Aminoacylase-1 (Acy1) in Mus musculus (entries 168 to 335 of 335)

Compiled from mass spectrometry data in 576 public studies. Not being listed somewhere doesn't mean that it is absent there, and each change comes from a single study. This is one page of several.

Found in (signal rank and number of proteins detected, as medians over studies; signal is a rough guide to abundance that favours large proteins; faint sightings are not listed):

  CD8+ T cells; rank 2800 of 6800 (9 studies, middle half 2500 to 3400)
  late 2-cell embryo; rank 2500 of 5200 (2 studies, 2300 to 2600)
  pericytes; rank 2400 of 5000 (1 study)
  small cell lung cancer cells; rank 2600 of 5700 (1 study)
  back skin; rank 2100 of 3600 (1 study)
  bone marrow monocytes; rank 2200 of 4100 (1 study)
  head; rank 2600 of 5800 (1 study)
  hippocampus; rank 2500 of 5000 (24 studies, middle half 2100 to 2700)
  fibroblasts; rank 3100 of 7900 (1 study)
  thoracic aorta; rank 3100 of 7900 (1 study)
  visceral adipose tissue; rank 2800 of 6400 (2 studies, 2300 to 3300)
  naive CD4+ T cells; rank 2300 of 4200 (2 studies, 2000 to 2500)
  subcutaneous white adipose tissue; rank 2800 of 6100 (3 studies, 1900 to 2800)
  E0771 cells; rank 2800 of 6000 (1 study)
  podocytes; rank 3100 of 7400 (1 study)
  activated splenocytes; rank 2500 of 5000 (1 study)
  induced regulatory T cells; rank 2200 of 3800 (1 study)
  NIH-3T3 cells; rank 2500 of 4900 (3 studies, 2000 to 3800)
  naive CD8+ T cells; rank 2500 of 4700 (2 studies, 2200 to 2800)
  mast cells; rank 2900 of 6600 (1 study)
  lung tumor; rank 2500 of 4400 (1 study)
  liver sinusoidal endothelial cells; rank 3000 of 6500 (1 study)
  late 1-cell embryo; rank 2700 of 5200 (2 studies, 2500 to 2900)
  pancreatic islets; rank 3100 of 7200 (4 studies, 2900 to 3500)
  lung fibroblasts; rank 3100 of 7100 (1 study)
  preosteoclasts; rank 2800 of 5600 (1 study)
  spinal cord stem cell cultures; rank 2600 of 4900 (1 study)
  bone marrow pro/pre-B cells; rank 2400 of 4200 (1 study)
  brain endothelial cells; rank 3000 of 6400 (2 studies, 2700 to 3300)
  thymus; rank 3300 of 7800 (3 studies, 2200 to 4300)
  spleen T cells; rank 2200 of 3300 (1 study)
  forepaw; rank 2200 of 3500 (1 study)
  subcutaneous adipose tissue; rank 3000 of 6200 (2 studies, 2600 to 3400)
  blastocyst; rank 2800 of 5200 (2 studies, 2300 to 3200)
  lung; rank 3000 of 6300 (13 studies, middle half 1900 to 3300)
  brown adipose tissue; rank 2800 of 5300 (6 studies, 2100 to 3600)
  cardiac outflow tract; rank 3000 of 6200 (1 study)
  epididymal white adipose tissue; rank 2900 of 5500 (4 studies, 1900 to 3500)
  spinal cord macrophages; rank 3600 of 8400 (1 study)
  iKras PDAC cells; rank 2800 of 5100 (1 study)
  Pfa1 cells; rank 2500 of 4100 (1 study)
  B16-F10 cells; rank 3300 of 7400 (1 study)
  MII oocytes; rank 2800 of 5200 (2 studies)
  Neuro-2a cells; rank 3300 of 7200 (2 studies, 3100 to 3600)
  cancer-associated fibroblasts; rank 2900 of 5500 (1 study)
  cortical neurons; rank 3100 of 6200 (4 studies, 1900 to 4400)
  round spermatids; rank 3200 of 6100 (2 studies, 2900 to 3400)
  lineage-negative bone marrow cells; rank 2600 of 4000 (1 study)
  T cells; rank 3200 of 6100 (3 studies, 1500 to 4000)
  calvarial osteoblasts; rank 2900 of 4800 (1 study)
  γδT17 cells; rank 3300 of 6100 (1 study)
  blood basophils; rank 2600 of 3700 (1 study)
  cytotoxic T cells; rank 3500 of 6700 (4 studies, 2700 to 4600)
  lymph node T cells; rank 3600 of 7000 (1 study)
  bone marrow neutrophils; rank 2900 of 4200 (1 study)
  colon epithelium (Mus musculus with Citrobacter rodentium); rank 3500 of 6300 (1 study)
  aorta; rank 3100 of 4800 (1 study)
  bone marrow-derived macrophages; rank 4000 of 8000 (2 studies, 3400 to 4700)
  dorsal root ganglion; rank 4300 of 8800 (2 studies, 4000 to 4600)
  dentate gyrus; rank 3200 of 4700 (1 study)
  mIMCD3 cells; rank 3400 of 5400 (1 study)
  splenic red pulp macrophages; rank 3800 of 6400 (1 study)
  cortical neurons (Mus musculus with West Nile virus); rank 3300 of 4800 (1 study)
  hepatoma cells; rank 4400 of 8600 (1 study)
  B16 cells; rank 3700 of 5600 (1 study)
  primary neurons; rank 4700 of 9200 (1 study)
  femur; rank 4100 of 6200 (1 study)
  tenocytes; rank 4100 of 6200 (1 study)
  forearm bone; rank 4300 of 6400 (1 study)
  MutuDC cells; rank 4300 of 6400 (1 study)
  gonadal white adipocytes; rank 4700 of 7600 (1 study)
  pelvis; rank 4200 of 6100 (1 study)
  Hepa 1-6 cells; rank 4900 of 7800 (1 study)
  hippocampal graft (Homo sapiens with Mus musculus); rank 5300 of 7600 (1 study)
  MIN6 cells; rank 5800 of 8300 (1 study)

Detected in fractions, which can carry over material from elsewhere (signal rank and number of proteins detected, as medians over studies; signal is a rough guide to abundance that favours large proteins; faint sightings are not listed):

  primary hepatocytes, culture medium; rank 440 of 2900 (1 study)
  kidney, extracted fraction; rank 440 of 2300 (1 study)
  mesothelial cells, cytosol; rank 610 of 4200 (1 study)
  MH-S cells, extracellular vesicles; rank 650 of 4300 (1 study)
  bone marrow, cytoplasm; rank 860 of 7300 (1 study)
  liver, cytoplasm; rank 860 of 6600 (1 study)
  gonadal white adipocytes, culture medium; rank 910 of 6900 (1 study)
  bone marrow, membranes; rank 1200 of 8900 (1 study)
  retina photoreceptor segments, photoreceptor segments; rank 730 of 3000 (1 study)
  liver, post-nuclear supernatant; rank 880 of 3800 (1 study)
  retina outer nuclear layer, outer nuclear layer; rank 940 of 3200 (1 study)
  stem cells, chromatin; rank 1200 of 4300 (1 study)
  gastrocnemius muscle, soluble fraction; rank 1300 of 4300 (1 study)
  C2C12 cells, cytoplasm; rank 1800 of 6900 (1 study)
  kidney, nuclear extract; rank 2000 of 7200 (1 study)
  cerebral cortex, cytosol; rank 2200 of 8200 (1 study)
  hippocampus, cytosol; rank 2300 of 7800 (1 study)

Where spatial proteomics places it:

  cytosol; E14TG2a cells
  cytoplasm; liver

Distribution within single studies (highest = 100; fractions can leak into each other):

  kidney 100, liver 44, brain 26
  kidney 100, spleen 34, lung 33, thymus 21
  BV-2 cells 100, microglia 40, cultured microglia 7
  kidney 100, liver 44, brain 23
  kidney 100, liver 29, small intestine 25, heart 21, down to spleen 4
  dorsal spinal cord 100, sciatic nerve 39, paw skin 18, dorsal root ganglion 13
  fractions of neural stem cells: cytosol 100, whole 53, nucleus 6

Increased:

  Lactobacillus reuteri lysate vs untreated, day 8 of differentiation, in 3T3-L1 adipocytes differentiated in culture: 1.6× (n=4)
  mTOR inhibitor (5 days) vs normal E4.5, in single pre-implantation mouse embryos: 2.1× (n=4)
  leukemia with heterozygous mutant IL7R vs control pro/pre-B cells, in sorted CD45-intermediate B220-intermediate IgM-negative pro- and pre-B cell precursors from bone marrow of mice: 1.5× (n=3)
  Emc3 knockout vs floxed control, in brown adipose tissue of mice: 1.6× (n=3)
  Beng50 vs untreated, wild-type cells, in cultured mouse cells with wild-type ZNG1: 1.6× (n=4)
  day 3 vs day 0 of reprogramming, wild-type, in mouse embryonic fibroblasts and early iPSC colonies during reprogramming with Yamanaka factors: 4.4× (n=3)
  day 3 vs day 0 of reprogramming, CYLD-deficient, in mouse embryonic fibroblasts and early iPSC colonies during reprogramming with Yamanaka factors: 4.8× (n=3)
  differentiated enterocyte-like state (Wnt inhibition with IWP-2) vs crypt-like state (Wnt stimulation with CHIR99021), in mini-gut organoids grown from mouse Lgr5+ intestinal stem cells in Matrigel: 3.6× (n=3)
  differentiated (Wnt inhibition, IWP-2) vs crypt-like (Wnt stimulation, CHIR99021), in mini-gut organoids grown in Matrigel from mouse Lgr5+ intestinal stem cells: 3.6× (n=3)
  4 weeks vs 1 week of age, in kidney of C57BL/6J mice: 3.9× (n=10)
  ethanol vs untreated, in wild-type cells, in mouse kidney medullary (KM) cells: quantified only in WT EtOH (n=3)
  IgE, IL-4 and IL-33 vs untreated, in cultured primary mouse mast cells: 1.6× (n=4)
  lean-mouse adipocyte EVs (ultracentrifugation) vs vehicle, in SILAC heavy-labelled mouse MIN6 insulinoma cells: 1.5× (n=4)
  4F mini-oocytes (day 21) vs in vivo fully grown oocytes, in oocyte-like cells (mini-oocytes) induced in culture from mouse embryonic stem cells vs fully grown oocytes collected from ovaries of mice: 5.8× (n=3)
  8F mini-oocytes (day 21) vs in vivo fully grown oocytes, in oocyte-like cells (mini-oocytes) induced in culture from mouse embryonic stem cells vs fully grown oocytes collected from ovaries of mice: 4.8× (n=3)
  valinomycin with oleic acid vs valinomycin alone, in mouse NIH-3T3 fibroblasts: 1.6× (n=3)

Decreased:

  low-quality vs standard-quality feeder layer, medium at 16 h, in conditioned medium of lethally irradiated mouse 3T3-J2 fibroblast feeder cells: quantified only in SQ 16 h (n=3)
  Myc knockout vs control, in splenic follicular B cells from mice, sorted and activated in culture with anti-IgM and IL-4 for 24 h: 1.7× (n=3)
  Compound 27 Elovl1 inhibitor (7 days) vs vehicle, in membrane fraction of bone marrow cells from INR leukemic mice co-cultured with bone marrow endothelial cells: 3.2× (n=3)
  wild-type C. rodentium-attached cells (6 dpi) vs uninfected, in EpCAM+ colonic epithelial cells sorted from distal colon of C57BL/6 mice: 2.6× (n=3)
  CRM12 C. rodentium-attached cells (6 dpi) vs uninfected, in EpCAM+ colonic epithelial cells sorted from distal colon of C57BL/6 mice: 2.4× (n=3)
  Hpb infection (day 14) vs naive, in mast cell ST2 cKO mice, in duodenum of adult MCPT5Cre x ST2f/f mast cell ST2 conditional knockout mice: 1.6× (n=4)
  CYLD-deficient vs wild-type, day 3 of reprogramming, in mouse embryonic fibroblasts and early iPSC colonies during reprogramming with Yamanaka factors: 2.4× (n=3)
  CYLD-deficient vs wild-type, day 4 of reprogramming, in mouse embryonic fibroblasts and early iPSC colonies during reprogramming with Yamanaka factors: 3.1× (n=3)
  72 h vs 0 h, in mouse embryonic stem cell-derived gastruloids: 1.6× (n=3)
  48 h vs 0 h, in mouse embryonic stem cell-derived gastruloids: 1.7× (n=3)
  heterozygous Chchd10 mutant knock-in vs wild type, in heart tissue of mice: 1.3× (n=4)
  Rbm20-R636Q homozygous (DCM) vs wild type, both given PBS, in hearts of mice: 1.5× (n=4)
  day 4 neutrophils vs day 0 progenitors, control cells, in neutrophils differentiated from mouse Hoxb8 cells for 4 days vs mouse Hoxb8 cell-derived progenitors, before differentiation: 4.5× (n=3)
  wild-type Citrobacter rodentium infection vs uninfected, in intestinal epithelial cells isolated from the colon of mice: 1.7× (n=2)
  unilateral ureteral obstruction vs sham operation, in kidney of adult mice: 9.9× (n=5)
  ischemia-reperfusion injury vs sham, both on control diet, in kidney of male mice: 1.6× (n=3)
  Pkd1nl/nl vs wild type, in extracted fraction of kidneys from mice: 3.3× (n=4)
  liver-specific Uox knockout vs control, in kidney of mice with hepatocyte-specific Uox deletion and control mice: 1.9× (n=6)
  AML1-ETO-driven vs MLL-AF9-driven leukemia, in leukemia stem cell-enriched GFP+Kit+ bone marrow cells from mice transplanted with LSK cells transduced with an oncogene: 2.5× (n=4)
  hepatocyte-specific HyD-LIR-Venus expression (Alb-Cre) vs HyD-LIR flox/flox control without Cre, in livers of 5-week-old HyD-LIR flox/flox mice: 2×
  Apc/Smad4 intestinal cancer cachexia vs wild-type littermates, females, in liver of C57BL/6N-background mice: 1.3× (n=2)
  SEKI melanoma xenograft cachexia vs tumour-free controls, females, in liver of BALB/c nude mice: 1.3× (n=2)
  CCl4 vs olive oil control, in liver of male C57BL/6 mice: 1.3× (n=3)
  hepatocyte-specific Atg7 knockout vs control, in cytoplasmic fraction of livers from 3-month-old C57BL/6 mice: 2.2×
  osmotic stress (sucrose 450 mosm/L, 24 h) vs control medium, both Bpgm knockdown, in mouse embryonic fibroblast (MEF) cells: 1.8× (n=5)
  valinomycin vs vehicle, in mouse NIH-3T3 fibroblasts: 1.7× (n=3)
  postnatal day 10 vs day 5, in oocytes isolated from mouse ovaries: 2.4× (n=6)
  postnatal day 15 vs day 10, in oocytes isolated from mouse ovaries: 1.6× (n=6)
  24 h 2D culture of primary hepatocytes vs whole liver, in primary hepatocytes isolated from liver of adult male C57BL/6NTac mice and 2D-cultured vs liver of adult male C57BL/6NTac mice: 1.7× (n=8)
  Pkp2 conditional knockout vs control, in right ventricle of mice: 1.5× (n=5)
  high-fat diet, L-NAME and chronic hypoxia vs standard chow diet, in right ventricle of adult mice: 1.7× (n=4)
  high-fat diet vs control diet, in subcutaneous white adipose tissue of adult male C57BL/6 mice: 1.5× (n=6)

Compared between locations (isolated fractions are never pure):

  isolated brain endothelial cells vs full brain tissue, in Mus musculus: 3.1× lower (n=4)
  dorsal spinal cord vs dorsal root ganglia, in Mus musculus: 7.6× higher (n=6)
  BFP-positive vs reporter-negative cells, in FACS-sorted cells from mouse embryonic stem cell-derived gastruloids: 1.5× higher (n=3)
  kidney vs brain, in Mus musculus: 3.9× higher (n=2)
  kidney vs brain, in Mus musculus: 4.2× higher (n=2)
  kidney vs liver, ZT4, in Mus musculus nuclear extract: 3.3× higher (n=3)
  kidney vs liver, ZT7, in Mus musculus nuclear extract: 4.6× higher (n=3)
  kidney vs liver, ZT10, in Mus musculus nuclear extract: 2.6× higher (n=3)
  Lgr5-high cells vs Lgr5-low cells, in Mus musculus: 1.7× lower (n=12)
  liver vs brain, in Mus musculus: 1.7× higher (n=2)
  liver vs brain, in Mus musculus: 1.9× higher (n=2)
  lung vs kidney, in Mus musculus: 3.4× lower (n=3)
  lung vs liver, ZT7, in Mus musculus nuclear extract: 2× higher (n=3)
  nucleus vs whole cell input, in mouse neural stem cells: 9.2× lower (n=4)
  nucleus vs cytosol, in mouse neural stem cells: 18× lower (n=4)
  pDC vs cDC1, in Mus musculus: 7.6× higher (n=4)
  pDC vs cDC2, in Mus musculus: 3.6× higher (n=4)
  outer nuclear layer vs photoreceptor segments, in control mice, in Mus musculus: 1.6× lower (n=6)
  thymus vs spleen, in Mus musculus: 1.8× lower (n=3)